**CCDC149 (Coiled-coil domain-containing protein 149) in Homo sapiens**

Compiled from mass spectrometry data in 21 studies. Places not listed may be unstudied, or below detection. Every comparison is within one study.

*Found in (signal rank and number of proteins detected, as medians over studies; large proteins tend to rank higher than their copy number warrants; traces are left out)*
- hTERT RPE-1 cells	#520 of 1300 (1 study)
- THP-1 macrophages	#3200 of 7100 (1 study)
- THP-1 macrophages (Homo sapiens with Vaccinia virus)	#3400 of 7200 (1 study)
- 22Rv1 cells	#4700 of 7300 (1 study)
- MCF7 and T47D cells	#4800 of 7400 (1 study)
- mammary xenograft tumor (Homo sapiens with Mus musculus)	#5100 of 8300 (1 study)
- pancreatic islets	#4800 of 6900 (1 study)

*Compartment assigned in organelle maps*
- nucleus	NCI-H1975 cells, NCI-H727 cells

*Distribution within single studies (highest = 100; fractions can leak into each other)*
- HCC1419 cells 100, T47D cells 44, MDA-MB-157 cells 42, MCF7 cells 40, down to HCC38 cells 22
- MDA-MB-453 cells 100, SUM185PE cells 74, BT-549 cells 64, HCC1599 cells 63, down to MDA-MB-231 cells 47
- 697 cells 100, COG-LL-402h cells 92, COG-LL-319h cells 77, RCH-ACV cells 38, down to COG-LL-394h cells 4

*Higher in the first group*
- DMAG-17 (3 days) vs untreated [proliferative early-passage human IMR90 lung fibroblasts]: 2.4× (n=3)
- serum starvation (0.01% FBS, 1 day) vs complete medium [proliferative early-passage human IMR90 lung fibroblasts]: 2.1× (n=3)
- replicative senescence vs proliferative, both treated with 8 uM Bortezomib for 4 h [human IMR90 lung fibroblasts]: 1.6× (n=4)
- Ngn2-induced neurons (18 days) vs hiPSCs [human hiPSC-derived Ngn2-induced neurons vs human hiPSCs]: 2.7× (n=2)
- day 8 vs day 0 of neuronal differentiation [H9 human embryonic stem cells differentiating into induced neurons by NGN2 induction]: 1.6× (n=2)
- day 10 vs day 0 of neuronal differentiation [H9 human embryonic stem cells differentiating into induced neurons by NGN2 induction]: 1.9× (n=2)
- day 12 vs day 0 of neuronal differentiation [H9 human embryonic stem cells differentiating into induced neurons by NGN2 induction]: 2.3× (n=2)
- 10 nM R1881 vs ethanol vehicle [human LNCaP cells grown in charcoal-stripped serum medium]: 3.2× (n=3)

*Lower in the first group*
- WEHI-092 (10 µM, 6 h) vs DMSO [human DLD-1 colorectal cancer cells]: 1.7× (n=5)
- WEHI-092 (6 h) vs DMSO [human DLD-1 colorectal adenocarcinoma cells]: 1.7× (n=5)
- iPSC 201B7 vs parental dermal fibroblasts [human induced pluripotent stem cells 201B7 vs human dermal fibroblasts HDF1388 in culture]: quantified only in Fibroblasts (n=3)
- squamous cell carcinoma vs adenocarcinoma [early-stage non-small cell lung cancer tumours]: 1.3× (n=32)
- WEHI-092 (6 h) vs DMSO [human MDA-MB-231 breast cancer cells]: 1.6× (n=5)

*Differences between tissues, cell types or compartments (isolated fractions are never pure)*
- nucleus vs cytosol [human neural stem cells]: 2× higher (n=4)

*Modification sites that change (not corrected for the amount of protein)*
- S384 phosphorylation (Q6ZUS6): 10% serum (10 min) vs untreated [human cardiac myocytes (HCM) in culture]: 2.9× higher (n=4)
- S414 phosphorylation (Q6ZUS6): MRTX1257 (72 h) vs DMSO [human NCI-H358 lung cancer cells]: 1.6× higher (n=4)
- S414 phosphorylation (Q6ZUS6): DYRK1A(WT)-SFB overexpression vs parental [human RPE-1 retinal pigment epithelial cells]: 3.9× higher (n=4)
- S414 phosphorylation (Q6ZUS6): kinase-dead DYRK1A(K188R)-SFB vs wild-type DYRK1A-SFB overexpression [human RPE-1 retinal pigment epithelial cells]: 5.5× lower (n=4)